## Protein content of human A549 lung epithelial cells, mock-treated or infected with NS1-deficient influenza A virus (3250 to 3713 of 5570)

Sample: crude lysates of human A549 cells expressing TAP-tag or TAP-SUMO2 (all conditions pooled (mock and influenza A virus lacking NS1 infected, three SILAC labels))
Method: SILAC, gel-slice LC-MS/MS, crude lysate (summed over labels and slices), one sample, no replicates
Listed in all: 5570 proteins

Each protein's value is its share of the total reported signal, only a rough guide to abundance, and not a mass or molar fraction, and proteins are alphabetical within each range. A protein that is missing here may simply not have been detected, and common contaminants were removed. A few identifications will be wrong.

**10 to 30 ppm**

| Symbol | Protein |
| --- | --- |
| AKAP1 | A-kinase anchor protein 1, mitochondrial |
| ALG13 | UDP-N-acetylglucosamine transferase subunit ALG13 |
| ASAP1 | Arf-GAP with SH3 domain, ANK repeat and PH domain-containing protein 1 |
| ATG7 | Ubiquitin-like modifier-activating enzyme ATG7 |
| C12orf57 | Protein C10 |
| CADM1 | Cell adhesion molecule 1 |
| CDK9 | Cyclin-dependent kinase 9 |
| CLMN | Calmin |
| COL18A1 | Collagen alpha-1(XVIII) chain |
| DVL2 | Segment polarity protein dishevelled homolog DVL-2 |
| EIF2B3 | Translation initiation factor eIF2B subunit gamma |
| GLRX5 | Glutaredoxin-related protein 5, mitochondrial |
| HAX1 | HCLS1-associated protein X-1 |
| MET | Hepatocyte growth factor receptor |
| MICU2 | Calcium uptake protein 2, mitochondrial |
| MYO10 | Unconventional myosin-X |
| NSMCE2 | E3 SUMO-protein ligase NSE2 |
| PFDN6 | Prefoldin subunit 6 |
| PIMREG | Protein PIMREG |
| PPAN | Suppressor of SWI4 1 homolog |
| RPIA | Ribose-5-phosphate isomerase |
| RSF1 | Remodeling and spacing factor 1 |
| TAMM41 | Phosphatidate cytidylyltransferase, mitochondrial |
| UBP1 | Upstream-binding protein 1 |
| WDR4 | tRNA (guanine-N(7)-)-methyltransferase non-catalytic subunit WDR4 |
| YY1 | Transcriptional repressor protein YY1 |

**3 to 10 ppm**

| Gene name | Protein name |
| --- | --- |
| AAK1 | AP2-associated protein kinase 1 |
| ABHD11 | sn-1-specific diacylglycerol lipase ABHD11 |
| ABRAXAS2 | BRISC complex subunit Abraxas 2 |
| ABTB3 | Ankyrin repeat- and BTB/POZ domain-containing protein 3 |
| ACBD6 | Acyl-CoA-binding domain-containing protein 6 |
| ACOT8 | Acyl-coenzyme A thioesterase 8 |
| ACTR6 | Actin-related protein 6 |
| ADGRE5 | Adhesion G protein-coupled receptor E5 |
| ADO | 2-aminoethanethiol dioxygenase |
| AFG2A | ATPase family gene 2 protein homolog A |
| AGTRAP | Type-1 angiotensin II receptor-associated protein |
| AKAP17A | A-kinase anchor protein 17A |
| ANAPC10 | Anaphase-promoting complex subunit 10 |
| ANAPC2 | Anaphase-promoting complex subunit 2 |
| ANAPC5 | Anaphase-promoting complex subunit 5 |
| AP1S2 | AP-1 complex subunit sigma-2 |
| APPL1 | DCC-interacting protein 13-alpha |
| APPL2 | DCC-interacting protein 13-beta |
| ARFIP2 | Arfaptin-2 |
| ARHGEF2 | Rho guanine nucleotide exchange factor 2 |
| ARID1A | AT-rich interactive domain-containing protein 1A |
| ARID2 | AT-rich interactive domain-containing protein 2 |
| ARIH2 | E3 ubiquitin-protein ligase ARIH2 |
| ARL6IP4 | ADP-ribosylation factor-like protein 6-interacting protein 4 |
| ASF1A | Histone chaperone ASF1A |
| ATP2C1 | Calcium-transporting ATPase type 2C member 1 |
| ATP6AP2 | Renin receptor |
| ATP6V0A2 | V-type proton ATPase 116 kDa subunit a 2 |
| AVEN | Cell death regulator Aven |
| AXL | Tyrosine-protein kinase receptor UFO |
| B3GAT3 | Galactosylgalactosylxylosylprotein 3-beta-glucuronosyltransferase 3 |
| BAG1 | BAG family molecular chaperone regulator 1 |
| BCKDHA | 2-oxoisovalerate dehydrogenase subunit alpha, mitochondrial |
| BCL10 | B-cell lymphoma/leukemia 10 |
| BCL9L | B-cell CLL/lymphoma 9-like protein |
| BDH2 | Dehydrogenase/reductase SDR family member 6 |
| BICC1 | Protein bicaudal C homolog 1 |
| BICD2 | Protein bicaudal D homolog 2 |
| BIN1 | Myc box-dependent-interacting protein 1 |
| BLOC1S3 | Biogenesis of lysosome-related organelles complex 1 subunit 3 |
| BLOC1S6 | Biogenesis of lysosome-related organelles complex 1 subunit 6 |
| BNIP1 | Vesicle transport protein SEC20 |
| BPGM | Bisphosphoglycerate mutase |
| BRK1 | Protein BRICK1 |
| C2orf69 | Mitochondrial protein C2orf69 |
| C6orf120 | UPF0669 protein C6orf120 |
| CACNA2D1 | Voltage-dependent calcium channel subunit alpha-2/delta-1 |
| CAMSAP1 | Calmodulin-regulated spectrin-associated protein 1 |
| CARD19 | Caspase recruitment domain-containing protein 19 |
| CARMIL1 | F-actin-uncapping protein LRRC16A |
| CASP6 | Caspase-6 |
| CAV2 | Caveolin-2 |
| CC2D1A | Coiled-coil and C2 domain-containing protein 1A |
| CC2D1B | Coiled-coil and C2 domain-containing protein 1B |
| CCDC12 | Coiled-coil domain-containing protein 12 |
| CCDC137 | Coiled-coil domain-containing protein 137 |
| CCDC51 | Mitochondrial potassium channel |
| CCDC97 | Coiled-coil domain-containing protein 97 |
| CCNB1 | G2/mitotic-specific cyclin-B1 |
| CCNT1 | Cyclin-T1 |
| CD276 | CD276 antigen |
| CD2BP2 | CD2 antigen cytoplasmic tail-binding protein 2 |
| CD99L2 | CD99 antigen-like protein 2 |
| CDK5RAP3 | CDK5 regulatory subunit-associated protein 3 |
| CEBPB | CCAAT/enhancer-binding protein beta |
| CENPB | Major centromere autoantigen B |
| CENPS | Centromere protein S |
| CEP250 | Centrosome-associated protein CEP250 |
| CETN2 | Centrin-2 |
| CFAP298 | Cilia- and flagella-associated protein 298 |
| CHAF1A | Chromatin assembly factor 1 subunit A |
| CHAMP1 | Chromosome alignment-maintaining phosphoprotein 1 |
| CHD1L | Chromodomain-helicase-DNA-binding protein 1-like |
| CHRAC1 | Chromatin accessibility complex protein 1 |
| CLGN | Calmegin |
| CLN6 | Ceroid-lipofuscinosis neuronal protein 6 |
| CLTB | Clathrin light chain B |
| CLU | Clusterin |
| CNOT11 | CCR4-NOT transcription complex subunit 11 |
| CNPY3 | Protein canopy homolog 3 |
| COG7 | Conserved oligomeric Golgi complex subunit 7 |
| COL12A1 | Collagen alpha-1(XII) chain |
| COMMD7 | COMM domain-containing protein 7 |
| COX15 | Heme A synthase COX15 |
| COX7A2L | Cytochrome c oxidase subunit 7A2-like, mitochondrial |
| CPLX2 | Complexin-2 |
| CPT2 | Carnitine O-palmitoyltransferase 2, mitochondrial |
| CTDP1 | RNA polymerase II subunit A C-terminal domain phosphatase |
| CTSC | Dipeptidyl peptidase 1 |
| CTTNBP2NL | CTTNBP2 N-terminal-like protein |
| CTU2 | Cytoplasmic tRNA 2-thiolation protein 2 |
| CUSTOS | Protein CUSTOS |
| CWC15 | Spliceosome-associated protein CWC15 homolog |
| CYFIP2 | Cytoplasmic FMR1-interacting protein 2 |
| CYP51A1 | Lanosterol 14-alpha demethylase |
| DBT | Lipoamide acyltransferase component of branched-chain alpha-keto acid dehydrogenase complex, mitochondrial |
| DCAF7 | DDB1- and CUL4-associated factor 7 |
| DCTN5 | Dynactin subunit 5 |
| DCTN6 | Dynactin subunit 6 |
| DDAH1 | N(G),N(G)-dimethylarginine dimethylaminohydrolase 1 |
| DDB2 | DNA damage-binding protein 2 |
| DEGS1 | Sphingolipid delta(4)-desaturase DES1 |
| DGUOK | Deoxyguanosine kinase, mitochondrial |
| DHRS1 | Dehydrogenase/reductase SDR family member 1 |
| DHRS3 | Short-chain dehydrogenase/reductase 3 |
| DHRS7B | Dehydrogenase/reductase SDR family member 7B |
| DHX32 | Putative pre-mRNA-splicing factor ATP-dependent RNA helicase DHX32 |
| DHX34 | Probable ATP-dependent RNA helicase DHX34 |
| DIAPH2 | Protein diaphanous homolog 2 |
| DLG1 | Disks large homolog 1 |
| DNAJB6 | DnaJ homolog subfamily B member 6 |
| DNAJC11 | DnaJ homolog subfamily C member 11 |
| DNAJC17 | DnaJ homolog subfamily C member 17 |
| DNAJC3 | DnaJ homolog subfamily C member 3 |
| DNLZ | DNL-type zinc finger protein |
| DOLPP1 | Dolichyldiphosphatase 1 |
| DPF2 | Zinc finger protein ubi-d4 |
| DRAP1 | Dr1-associated corepressor |
| DYNC2H1 | Cytoplasmic dynein 2 heavy chain 1 |
| EARS2 | Nondiscriminating glutamyl-tRNA synthetase EARS2, mitochondrial |
| ECD | Protein ecdysoneless homolog |
| ELOVL1 | Very long chain fatty acid elongase 1 |
| EMC10 | ER membrane protein complex subunit 10 |
| EPHB2 | Ephrin type-B receptor 2 |
| ERAL1 | GTPase Era, mitochondrial |
| ERCC1 | DNA excision repair protein ERCC-1 |
| ERGIC2 | Endoplasmic reticulum-Golgi intermediate compartment protein 2 |
| ERLEC1 | Endoplasmic reticulum lectin 1 |
| EXOC3 | Exocyst complex component 3 |
| FAM98C | Protein FAM98C |
| FASTKD5 | FAST kinase domain-containing protein 5, mitochondrial |
| FAT1 | Protocadherin Fat 1 |
| FCF1 | rRNA-processing protein FCF1 homolog |
| FDX1 | Adrenodoxin, mitochondrial |
| FGD6 | FYVE, RhoGEF and PH domain-containing protein 6 |
| FHIP2A | FHF complex subunit HOOK interacting protein 2A |
| FMNL2 | Formin-like protein 2 |
| FMR1 | Fragile X messenger ribonucleoprotein 1 |
| FNDC3A | Fibronectin type-III domain-containing protein 3A |
| FRG1 | Protein FRG1 |
| FRYL | Protein furry homolog-like |
| FXN | Frataxin, mitochondrial |
| GABARAPL2 | Gamma-aminobutyric acid receptor-associated protein-like 2 |
| GAK | Cyclin-G-associated kinase |
| GALK2 | N-acetylgalactosamine kinase |
| GATC | Glutamyl-tRNA(Gln) amidotransferase subunit C, mitochondrial |
| GCC1 | GRIP and coiled-coil domain-containing protein 1 |
| GDAP1 | Ganglioside-induced differentiation-associated protein 1 |
| GDPGP1 | GDP-D-glucose phosphorylase 1 |
| GEMIN2 | Gem-associated protein 2 |
| GEMIN6 | Gem-associated protein 6 |
| GEMIN7 | Gem-associated protein 7 |
| GMPPA | Mannose-1-phosphate guanylyltransferase regulatory subunit alpha |
| GNB4 | Guanine nucleotide-binding protein subunit beta-4 |
| GOLGA7 | Golgin subfamily A member 7 |
| GPAA1 | GPI-anchor transamidase component GPAA1 |
| GSDMD | Gasdermin-D |
| GSKIP | GSK3B-interacting protein |
| GTF2E1 | General transcription factor IIE subunit 1 |
| GULP1 | PTB domain-containing engulfment adapter protein 1 |
| H3BN98 | 40S ribosomal protein S15a |
| H7C417 | CRAL-TRIO domain-containing protein |
| HAUS8 | HAUS augmin-like complex subunit 8 |
| HEMK2 | Methyltransferase HEMK2 |
| HERC1 | Probable E3 ubiquitin-protein ligase HERC1 |
| HMG20A | High mobility group protein 20A |
| HMGCL | Hydroxymethylglutaryl-CoA lyase, mitochondrial |
| HSD17B7 | 3-keto-steroid reductase/17-beta-hydroxysteroid dehydrogenase 7 |
| HSPA12A | Heat shock 70 kDa protein 12A |
| HTRA2 | Serine protease HTRA2, mitochondrial |
| HUS1 | Checkpoint protein HUS1 |
| IBA57 | Iron-sulfur cluster assembly factor IBA57, mitochondrial |
| IER3IP1 | Immediate early response 3-interacting protein 1 |
| IFNL2 | Interferon lambda-2 |
| IFT22 | Intraflagellar transport protein 22 homolog |
| IGF1R | Insulin-like growth factor 1 receptor |
| IKBKG | NF-kappa-B essential modulator |
| INTS13 | Integrator complex subunit 13 |
| INTS2 | Integrator complex subunit 2 |
| INTS7 | Integrator complex subunit 7 |
| ITGA5 | Integrin alpha-5 |
| ITPRID2 | Protein ITPRID2 |
| KANK2 | KN motif and ankyrin repeat domain-containing protein 2 |
| KCTD5 | BTB/POZ domain-containing protein KCTD5 |
| KIF1C | Kinesin-like protein KIF1C |
| KIF2C | Kinesin-like protein KIF2C |
| KMT2C | Histone-lysine N-methyltransferase 2C |
| KNOP1 | Lysine-rich nucleolar protein 1 |
| KRI1 | Protein KRI1 homolog |
| LAMTOR3 | Ragulator complex protein LAMTOR3 |
| LARP7 | La-related protein 7 |
| LITAF | Lipopolysaccharide-induced tumor necrosis factor-alpha factor |
| LPIN1 | Phosphatidate phosphatase LPIN1 |
| LRRC8A | Volume-regulated anion channel subunit LRRC8A |
| LSM1 | U6 snRNA-associated Sm-like protein LSm1 |
| LSM5 | U6 snRNA-associated Sm-like protein LSm5 |
| LSM6 | U6 snRNA-associated Sm-like protein LSm6 |
| LSS | Lanosterol synthase |
| LTV1 | Protein LTV1 homolog |
| LYSMD2 | LysM and putative peptidoglycan-binding domain-containing protein 2 |
| MAP1LC3B/MAP1LC3B2 | Microtubule-associated protein 1 light chain 3 beta |
| MAP2K3 | Dual specificity mitogen-activated protein kinase kinase 3 |
| MAP3K4 | Mitogen-activated protein kinase kinase kinase 4 |
| MAPK14 | Mitogen-activated protein kinase 14 |
| MAPK3 | Mitogen-activated protein kinase 3 |
| MAPRE2 | Microtubule-associated protein RP/EB family member 2 |
| MBD3 | Methyl-CpG-binding domain protein 3 |
| MDC1 | Mediator of DNA damage checkpoint protein 1 |
| MED12 | Mediator of RNA polymerase II transcription subunit 12 |
| MED18 | Mediator of RNA polymerase II transcription subunit 18 |
| MED4 | Mediator of RNA polymerase II transcription subunit 4 |
| METTL1 | tRNA (guanine-N(7)-)-methyltransferase |
| MGA | MAX gene-associated protein |
| Mgu | Uroporphyrinogen-III synthase |
| MICU1 | Calcium uptake protein 1, mitochondrial |
| MIEN1 | Migration and invasion enhancer 1 |
| MLF2 | Myeloid leukemia factor 2 |
| MLKL | Mixed lineage kinase domain-like protein |
| MLPH | Melanophilin |
| MORF4L2 | Mortality factor 4-like protein 2 |
| MPDZ | Multiple PDZ domain protein |
| MPHOSPH6 | M-phase phosphoprotein 6 |
| MPZL1 | Myelin protein zero-like protein 1 |
| MRM1 | rRNA methyltransferase 1, mitochondrial |
| MRPL20 | Large ribosomal subunit protein bL20m |
| MRPL27 | Large ribosomal subunit protein bL27m |
| MRPL32 | Large ribosomal subunit protein bL32m |
| MRPS12 | Small ribosomal subunit protein uS12m |
| MRPS16 | Small ribosomal subunit protein bS16m |
| MSI2 | RNA-binding protein Musashi homolog 2 |
| MSRA | Mitochondrial peptide methionine sulfoxide reductase |
| MT-CYB | Cytochrome b |
| MTA1 | Metastasis-associated protein MTA1 |
| MYCBP2 | E3 ubiquitin-protein ligase MYCBP2 |
| MYEF2 | Myelin expression factor 2 |
| MYO15B | Unconventional myosin-XVB |
| MYO9B | Unconventional myosin-IXb |
| NAA40 | N-alpha-acetyltransferase 40 |
| NCOA5 | Nuclear receptor coactivator 5 |
| NCOR1 | Nuclear receptor corepressor 1 |
| NDEL1/NDE1 | Nuclear distribution protein nudE-like 1 |
| NDFIP1 | NEDD4 family-interacting protein 1 |
| NDUFA2 | NADH dehydrogenase [ubiquinone] 1 alpha subcomplex subunit 2 |
| NDUFAF3 | NADH dehydrogenase [ubiquinone] 1 alpha subcomplex assembly factor 3 |
| NDUFAF7 | Protein arginine methyltransferase NDUFAF7, mitochondrial |
| NDUFB3 | NADH dehydrogenase [ubiquinone] 1 beta subcomplex subunit 3 |
| NDUFB7 | NADH dehydrogenase [ubiquinone] 1 beta subcomplex subunit 7 |
| NDUFC2/NDUFC2-KCTD14 | NADH dehydrogenase [ubiquinone] 1 subunit C2 |
| NEK7 | Serine/threonine-protein kinase Nek7 |
| NELFE | Negative elongation factor E |
| NFKB1 | Nuclear factor NF-kappa-B p105 subunit |
| NIPBL | Nipped-B-like protein |
| NMES1 | Normal mucosa of esophagus-specific gene 1 protein |
| NMNAT1 | Nicotinamide/nicotinic acid mononucleotide adenylyltransferase 1 |
| NOM1 | Nucleolar MIF4G domain-containing protein 1 |
| NRP2 | Neuropilin-2 |
| NSMCE4A | Non-structural maintenance of chromosomes element 4 homolog A |
| NUDCD3 | NudC domain-containing protein 3 |
| NUDT16 | U8 snoRNA-decapping enzyme |
| OARD1 | ADP-ribose glycohydrolase OARD1 |
| OPTN | Optineurin |
| ORMDL2 | ORM1-like protein 2 |
| OSBPL11 | Oxysterol-binding protein-related protein 11 |
| OSTC | Oligosaccharyltransferase complex subunit OSTC |
| PAK1IP1 | p21-activated protein kinase-interacting protein 1 |
| PALS1 | Protein PALS1 |
| PDF | Peptide deformylase, mitochondrial |
| PDHX | Pyruvate dehydrogenase protein X component, mitochondrial |
| PDLIM2 | PDZ and LIM domain protein 2 |
| PDRG1 | p53 and DNA damage-regulated protein 1 |
| PDXP | Chronophin |
| PECR | Peroxisomal trans-2-enoyl-CoA reductase |
| PGM2L1 | Glucose 1,6-bisphosphate synthase |
| PHYH | Phytanoyl-CoA dioxygenase, peroxisomal |
| PIK3C3 | Phosphatidylinositol 3-kinase catalytic subunit type 3 |
| PIN4 | Peptidyl-prolyl cis-trans isomerase NIMA-interacting 4 |
| PIP4P1 | Type 1 phosphatidylinositol 4,5-bisphosphate 4-phosphatase |
| PLCG1 | 1-phosphatidylinositol 4,5-bisphosphate phosphodiesterase gamma-1 |
| PLRG1 | Pleiotropic regulator 1 |
| PM20D2 | Xaa-Arg dipeptidase |
| POGZ | Pogo transposable element with ZNF domain |
| POLE | DNA polymerase epsilon catalytic subunit A |
| POLE4 | DNA polymerase epsilon subunit 4 |
| POLR1F | DNA-directed RNA polymerase I subunit RPA43 |
| POLR2D | DNA-directed RNA polymerase II subunit RPB4 |
| POP5 | Ribonuclease P/MRP protein subunit POP5 |
| PPIP5K2 | Inositol hexakisphosphate and diphosphoinositol-pentakisphosphate kinase 2 |
| PPM1B | Protein phosphatase 1B |
| PPP1R12C | Protein phosphatase 1 regulatory subunit 12C |
| PPP1R14A | Protein phosphatase 1 regulatory subunit 14A |
| PPP1R2B/PPP1R2 | Protein phosphatase inhibitor 2 family member B |
| PPP1R8 | Nuclear inhibitor of protein phosphatase 1 |
| PPP2R5C | Serine/threonine-protein phosphatase 2A 56 kDa regulatory subunit gamma isoform |
| PPP4R2 | Serine/threonine-protein phosphatase 4 regulatory subunit 2 |
| PRKD2 | Serine/threonine-protein kinase D2 |
| PRORP | Mitochondrial ribonuclease P catalytic subunit |
| PRTFDC1 | Phosphoribosyltransferase domain-containing protein 1 |
| PTDSS1 | Phosphatidylserine synthase 1 |
| PTP4A2 | Protein tyrosine phosphatase type IVA 2 |
| PTPN9 | Tyrosine-protein phosphatase non-receptor type 9 |
| PTPRF | Receptor-type tyrosine-protein phosphatase F |
| PTRH1 | Peptidyl-tRNA hydrolase |
| PVR | Poliovirus receptor |
| QRICH1 | Transcriptional regulator QRICH1 |
| QTRT2 | Queuine tRNA-ribosyltransferase accessory subunit 2 |
| RAB12 | Ras-related protein Rab-12 |
| RAB23 | Ras-related protein Rab-23 |
| RAB27A | Ras-related protein Rab-27A |
| RAB3B | Ras-related protein Rab-3B |
| RAD1 | Cell cycle checkpoint protein RAD1 |
| RAP1A | Ras-related protein Rap-1A |
| RAP1GAP | Rap1 GTPase-activating protein 1 |
| RBBP5 | Retinoblastoma-binding protein 5 |
| RBM15 | RNA-binding protein 15 |
| RBM34 | RNA-binding protein 34 |
| RBM7 | RNA-binding protein 7 |
| RCC1L | RCC1-like G exchanging factor-like protein |
| RDH13 | Retinol dehydrogenase 13 |
| RETREG3 | Reticulophagy regulator 3 |
| RFK | Riboflavin kinase |
| RFX7 | DNA-binding protein RFX7 |
| RGPD3/RGPD4 | RanBP2-like and GRIP domain-containing protein 3 |
| RNASEH2B | Ribonuclease H2 subunit B |
| RNF2 | E3 ubiquitin-protein ligase RING2 |
| RNMT | mRNA cap guanine-N(7) methyltransferase |
| ROCK1 | Rho-associated protein kinase 1 |
| RP2 | Protein XRP2 |
| RPP25L | Ribonuclease P protein subunit p25-like protein |
| RPS6KA1 | Ribosomal protein S6 kinase alpha-1 |
| RRP15 | RRP15-like protein |
| RTN4IP1 | NAD(P)H oxidoreductase RTN4IP1, mitochondrial |
| S100A3 | Protein S100-A3 |
| SAAL1 | Protein SAAL1 |
| SAP30BP | SAP30-binding protein |
| SCAF11 | Protein SCAF11 |
| SCAF4 | SR-related and CTD-associated factor 4 |
| SCAMP4 | Secretory carrier-associated membrane protein 4 |
| SCO2 | Protein SCO2 homolog, mitochondrial |
| SCRN2 | Secernin-2 |
| SDAD1 | Protein SDA1 homolog |
| SDF2 | Stromal cell-derived factor 2 |
| SDHC | Succinate dehydrogenase cytochrome b560 subunit, mitochondrial |
| SEC61G | Protein transport protein Sec61 subunit gamma |
| SETD3 | Actin-histidine N-methyltransferase |
| SFXN4 | Sideroflexin-4 |
| SGTB | Small glutamine-rich tetratricopeptide repeat-containing protein beta |
| SH2D4A | SH2 domain-containing protein 4A |
| SH3GLB1 | Endophilin-B1 |
| SH3PXD2B | SH3 and PX domain-containing protein 2B |
| SHC1 | SHC-transforming protein 1 |
| SHCBP1 | SHC SH2 domain-binding protein 1 |
| SLC16A3 | Monocarboxylate transporter 4 |
| SLC25A12 | Electrogenic aspartate/glutamate antiporter SLC25A12, mitochondrial |
| SLC25A20 | Mitochondrial carnitine/acylcarnitine carrier protein |
| SLC30A1 | Proton-coupled zinc antiporter SLC30A1 |
| SLFN5 | Schlafen family member 5 |
| SMAD3 | Mothers against decapentaplegic homolog 3 |
| SMARCAD1 | SWI/SNF-related matrix-associated actin-dependent regulator of chromatin subfamily A containing DEAD/H box 1 |
| SMARCD2 | SWI/SNF-related matrix-associated actin-dependent regulator of chromatin subfamily D member 2 |
| SMG6 | Telomerase-binding protein EST1A |
| SMG9 | Nonsense-mediated mRNA decay factor SMG9 |
| SOAT1 | Sterol O-acyltransferase 1 |
| SORBS3 | Vinexin |
| SPAG5 | Sperm-associated antigen 5 |
| SPCS1 | Signal peptidase complex subunit 1 |
| SPIN1 | Spindlin-1 |
| SPOUT1 | 28S rRNA (uridine-N(3))-methyltransferase |
| SPTLC2 | Serine palmitoyltransferase 2 |
| SREK1 | Splicing regulatory glutamine/lysine-rich protein 1 |
| SRPRA | Signal recognition particle receptor subunit alpha |
| SRR | Serine racemase |
| STAT5B/STAT5A | Signal transducer and activator of transcription 5B |
| STK38L | Serine/threonine-protein kinase 38-like |
| STRN4 | Striatin-4 |
| STX6 | Syntaxin-6 |
| SUPV3L1 | ATP-dependent RNA helicase SUPV3L1, mitochondrial |
| SURF1 | Surfeit locus protein 1 |
| TAP1 | Antigen peptide transporter 1 |
| TBC1D2 | TBC1 domain family member 2A |
| TBC1D4 | TBC1 domain family member 4 |
| TBPL1 | TATA box-binding protein-like 1 |
| TCAF1 | TRPM8 channel-associated factor 1 |
| TFPI2 | Tissue factor pathway inhibitor 2 |
| TGFBI | Transforming growth factor-beta-induced protein ig-h3 |
| THTPA | Thiamine-triphosphatase |
| TIA1 | Cytotoxic granule associated RNA binding protein TIA1 |
| TIMM21 | Mitochondrial import inner membrane translocase subunit Tim21 |
| TIMM9 | Mitochondrial import inner membrane translocase subunit Tim9 |
| TMEM165 | Putative divalent cation/proton antiporter TMEM165 |
| TMEM167A | Protein kish-A |
| TMUB1 | Transmembrane and ubiquitin-like domain-containing protein 1 |
| TNFAIP8 | Tumor necrosis factor alpha-induced protein 8 |
| TNPO2 | Transportin-2 |
| TOE1 | Target of EGR1 protein 1 |
| TOM1L1 | TOM1-like protein 1 |
| TOMM20 | Mitochondrial import receptor subunit TOM20 homolog |
| TOMM5 | Mitochondrial import receptor subunit TOM5 homolog |
| TPD52L1 | Tumor protein D53 |
| TPPP3 | Tubulin polymerization-promoting protein family member 3 |
| TRIP10 | Cdc42-interacting protein 4 |
| TRMT5 | tRNA (guanine(37)-N(1))-methyltransferase |
| TSEN15 | tRNA-splicing endonuclease subunit Sen15 |
| TUSC3 | Dolichyl-diphosphooligosaccharide--protein glycosyltransferase subunit TUSC3 |
| TXNRD2 | Thioredoxin reductase 2, mitochondrial |
| UBAC2 | Ubiquitin-associated domain-containing protein 2 |
| UBE2G2 | Ubiquitin-conjugating enzyme E2 G2 |
| UBL4A | Ubiquitin-like protein 4A |
| UBR2 | E3 ubiquitin-protein ligase UBR2 |
| UEVLD | Ubiquitin-conjugating enzyme E2 variant 3 |
| UFSP2 | Ufm1-specific protease 2 |
| UNC119B | Protein unc-119 homolog B |
| UQCR10 | Cytochrome b-c1 complex subunit 9 |
| URB2 | Unhealthy ribosome biogenesis protein 2 homolog |
| URM1 | Ubiquitin-related modifier 1 |
| USP3 | Ubiquitin carboxyl-terminal hydrolase 3 |
| USP40 | Ubiquitin carboxyl-terminal hydrolase 40 |
| UTP3 | Something about silencing protein 10 |
| UXT | Protein UXT |
| VMA12 | Vacuolar ATPase assembly protein VMA12 |
| VMA21 | Vacuolar ATPase assembly integral membrane protein VMA21 |
| VPS18 | Vacuolar protein sorting-associated protein 18 homolog |
| VPS37A | Vacuolar protein sorting-associated protein 37A |
| WASH3P/WASH2P/WASHC1 | Putative WAS protein family homolog 3 |
| WDR45B | WD repeat domain phosphoinositide-interacting protein 3 |
| WDR81 | WD repeat-containing protein 81 |
| WRNIP1 | ATPase WRNIP1 |
| XPO4 | Exportin-4 |
| XRN1 | 5'-3' exoribonuclease 1 |
| YIF1A | Protein YIF1A |
| YRDC | Threonylcarbamoyl-AMP synthase |
| ZC3H11A | Zinc finger CCCH domain-containing protein 11A |
| ZC3H13 | Zinc finger CCCH domain-containing protein 13 |
| ZC3H4 | Zinc finger CCCH domain-containing protein 4 |
| ZFYVE16 | Zinc finger FYVE domain-containing protein 16 |
| ZNF217 | Zinc finger protein 217 |
| ZNF593 | Zinc finger protein 593 |
| ZNF598 | E3 ubiquitin-protein ligase ZNF598 |
| ZNHIT2 | Zinc finger HIT domain-containing protein 2 |